# Disintegrin and metalloproteinase domain-containing protein 17 (Adam17) in Rattus norvegicus

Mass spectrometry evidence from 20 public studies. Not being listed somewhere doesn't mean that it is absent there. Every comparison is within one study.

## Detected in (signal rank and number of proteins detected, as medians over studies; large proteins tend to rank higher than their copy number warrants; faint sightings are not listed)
R28 cells — #1200 of 4200 (1 study)
NR8383 macrophages — #780 of 1300 (1 study)
bone marrow mesenchymal stromal cells — #2400 of 7300 (1 study)
NR8383 cells — #2300 of 6000 (1 study)
glomerulus — #2700 of 6200 (1 study)
neurointermediate lobe of pituitary — #3500 of 7800 (1 study)
cardiomyocytes — #2800 of 4700 (2 studies, 2300 to 3200)
trigeminal ganglion — #2900 of 4800 (1 study)
kidney tubules — #3500 of 5900 (1 study)
spinal cord — #3400 of 5500 (2 studies, 2600 to 4200)
hippocampus — #4300 of 8500 (2 studies, 3700 to 4900)
heart — #4300 of 6700 (1 study)
heart primordium — #4400 of 7200 (1 study)
INS-1E cells — #5500 of 10000 (1 study)

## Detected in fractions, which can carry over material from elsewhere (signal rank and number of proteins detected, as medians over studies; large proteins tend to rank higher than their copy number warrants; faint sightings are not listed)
L6 myoblasts, membranes — #260 of 6200 (1 study)

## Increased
angiotumoroid (tumor cells plus microvascular fragments) vs tumor cell spheroid — angiotumoroids of primary rat breast tumor cells co-cultured with adipose-derived microvascular fragments in low-attachment culture vs spheroids of primary rat breast tumor cells grown in low-attachment culture — 1.8x (n=4)
NHE6 knockout vs wild type — hippocampus of 8.5-month-old male rats — 1.3x (n=7)

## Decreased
thapsigargin 200 nM (4 h) vs untreated — rat INS-1E insulinoma cells — 2.3x (n=2)
thapsigargin 200 nM (16 h) vs untreated — rat INS-1E insulinoma cells — 3x (n=2)
thapsigargin 200 nM (24 h) vs untreated — rat INS-1E insulinoma cells — 3x (n=2)
3 days of differentiation vs undifferentiated myoblasts — membrane-enriched fraction of rat L6 myoblast cell line differentiated into myotubes — 1.4x (n=3)
7-day myotubes vs undifferentiated myoblasts — membrane-enriched fraction of rat L6 myoblast cell line differentiated into myotubes — 1.8x (n=3)

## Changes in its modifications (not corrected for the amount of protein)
S794 phosphorylation (Q9Z1K9): DNP vs untreated — differentiated rat L6 myotubes — 2.5x lower (n=4)
S794 phosphorylation (Q9Z1K9): aripiprazole vs untreated — differentiated rat L6 myotubes — 2x lower (n=4)